Title: Saccharomyces cerevisiae proteome 24 hours into beer fermentation compared with pitching

Brewing yeast sampled one day into wort fermentation is compared with the same yeast at pitching. During the first day the cells move from their pre-pitch state into sugar-rich wort, where glucose represses genes for using alternative carbon sources and active growth begins.

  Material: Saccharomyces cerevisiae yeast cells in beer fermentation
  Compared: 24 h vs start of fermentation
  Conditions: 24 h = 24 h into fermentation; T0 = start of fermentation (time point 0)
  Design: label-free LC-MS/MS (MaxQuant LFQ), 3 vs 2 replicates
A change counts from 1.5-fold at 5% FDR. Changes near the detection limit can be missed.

Of 281 proteins tested, 33 were higher and 35 lower in “24 h” than in “T0”.

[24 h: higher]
Gene	Protein name	Fold	Replicates agreeing	q
HIS4	Histidine biosynthesis trifunctional protein	4.9-fold	3/3	0.02
SHM2	Serine hydroxymethyltransferase, cytosolic	4.8-fold	3/3	0.02
DBP2	ATP-dependent RNA helicase DBP2	3.1-fold	3/3	0.008
FRD1	Fumarate reductase 1	2.9-fold	3/3	0.002
LYS12	Homoisocitrate dehydrogenase, mitochondrial	2.9-fold	3/3	0.007
HRI1	Protein HRI1	2.8-fold	3/3	0.008
PMA1/PMA2	Plasma membrane ATPase 1	2.8-fold	3/3	0.007
ERG1	Squalene epoxidase ERG1	2.7-fold	3/3	0.01
OYE2	NADPH dehydrogenase 2	2.6-fold	3/3	0.01
OLA1	Obg-like ATPase 1	2.6-fold	3/3	0.02
ARO8	Aromatic/aminoadipate aminotransferase 1	2.4-fold	3/3	0.02
RPS11B/RPS11A	Small ribosomal subunit protein uS17B	2.3-fold	3/3	0.04
ENO2	Enolase 2	2.2-fold	3/3	0.02
YPR1	Aldehyde reductase YPR1	2.2-fold	3/3	0.01
CCS1	Superoxide dismutase 1 copper chaperone	2.2-fold	3/3	0.02
ALD6	Magnesium-activated aldehyde dehydrogenase, cytosolic	2.1-fold	3/3	0.008
URA2	Multifunctional protein URA2	2.1-fold	3/3	0.04
DPS1	Aspartate--tRNA ligase, cytoplasmic	2-fold	3/3	0.04
NOP56	Nucleolar protein 56	1.9-fold	3/3	0.05
DED1	ATP-dependent RNA helicase DED1	1.9-fold	3/3	0.02
LEU2	3-isopropylmalate dehydrogenase	1.9-fold	3/3	0.02
HXK2	Hexokinase-2	1.8-fold	3/3	0.04
RPS3	Small ribosomal subunit protein uS3	1.8-fold	3/3	0.007
ENO1	Enolase 1	1.8-fold	3/3	0.04
DAK1	Dihydroxyacetone kinase 1	1.7-fold	3/3	0.02
KRS1	Lysine--tRNA ligase, cytoplasmic	1.7-fold	3/3	0.02
MET17	Homocysteine/cysteine synthase	1.6-fold	3/3	0.02
RPL6B	Large ribosomal subunit protein eL6B	1.6-fold	3/3	0.03
ADE16	Bifunctional purine biosynthesis protein ADE16	1.6-fold	3/3	0.05
YHR020W	Putative proline--tRNA ligase YHR020W	1.6-fold	3/3	0.03
CYS3	Cystathionine gamma-lyase	1.6-fold	3/3	0.04
ARO4	Phospho-2-dehydro-3-deoxyheptonate aldolase, tyrosine-inhibited	1.6-fold	3/3	0.02
YMR226C	NADP-dependent 3-hydroxy acid dehydrogenase	1.5-fold	3/3	0.04

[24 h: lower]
Symbol	Protein name	Fold	Replicates agreeing	q
GPH1	Glycogen phosphorylase	26-fold	2/2	0.002
SUC2	Invertase 2	25-fold	3/3	0.002
YNR034W-A	Uncharacterized protein YNR034W-A	12-fold	2/2	0.03
INO1	Inositol-3-phosphate synthase	11-fold	2/2	0.005
HXK1	Hexokinase-1	6.7-fold	3/3	0.005
PGM2	Phosphoglucomutase 2	6.5-fold	3/3	0.04
EMI2	Putative glucokinase-2	6.3-fold	3/3	0.03
RPS31/RPL40B/RPL40A/…	Ubiquitin-ribosomal protein eS31 fusion protein	5.3-fold	3/3	0.002
RGI1	Respiratory growth induced protein 1	5-fold	3/3	0.008
APE3	Aminopeptidase Y	3.1-fold	3/3	0.005
IMA1	Oligo-1,6-glucosidase IMA1	3-fold	3/3	0.005
LSP1	Sphingolipid long chain base-responsive protein LSP1	3-fold	2/2	0.02
RPP2A	Large ribosomal subunit protein P2A	2.9-fold	3/3	0.02
PRB1	Cerevisin	2.8-fold	3/3	0.003
GUK1	Guanylate kinase	2.6-fold	3/3	0.03
MDH1	Malate dehydrogenase, mitochondrial	2.5-fold	3/3	0.01
RPS25A/RPS25B	Small ribosomal subunit protein eS25A	2.4-fold	3/3	0.02
HSP60	Heat shock protein 60, mitochondrial	2.3-fold	3/3	0.003
SSC1	Import motor subunit, mitochondrial	2-fold	3/3	0.005
LPD1	Dihydrolipoyl dehydrogenase, mitochondrial	1.9-fold	3/3	0.02
RPP2B	Large ribosomal subunit protein P2B	1.9-fold	3/3	0.04
RPS19B/RPS19A	Small ribosomal subunit protein eS19B	1.8-fold	3/3	0.01
RPS7A	Small ribosomal subunit protein eS7A	1.8-fold	3/3	0.03
RPL38	Large ribosomal subunit protein eL38	1.8-fold	3/3	0.008
HSP104	Heat shock protein 104	1.8-fold	3/3	0.02
ATP2	ATP synthase subunit beta, mitochondrial	1.7-fold	3/3	0.04
RPL28	Large ribosomal subunit protein uL15	1.7-fold	3/3	0.04
PAA1	Polyamine N-acetyltransferase 1	1.7-fold	3/3	0.01
UGP1	UTP--glucose-1-phosphate uridylyltransferase	1.7-fold	3/3	0.02
SIS1	Protein SIS1	1.7-fold	3/3	0.02
PIL1	Sphingolipid long chain base-responsive protein PIL1	1.7-fold	3/3	0.02
SHM1	Serine hydroxymethyltransferase, mitochondrial	1.7-fold	3/3	0.03
SAH1	Adenosylhomocysteinase	1.6-fold	3/3	0.02
RPS5	Small ribosomal subunit protein uS7	1.5-fold	3/3	0.04
BFR1	Nuclear segregation protein BFR1	1.5-fold	3/3	0.02

Proteins that glucose represses fall strongly, including invertase SUC2, glycogen phosphorylase GPH1, hexokinase-1, PGM2, EMI2 and IMA1, while the glucose-induced hexokinase-2 rises. Enzymes of amino acid biosynthesis (HIS4, LYS12, LEU2, ARO8, MET17, SHM2) and the ergosterol enzyme ERG1 increase, consistent with growth. Several mitochondrial proteins (MDH1, HSP60, SSC1, LPD1, ATP2) decrease, and fewer proteins were detected in the starting samples.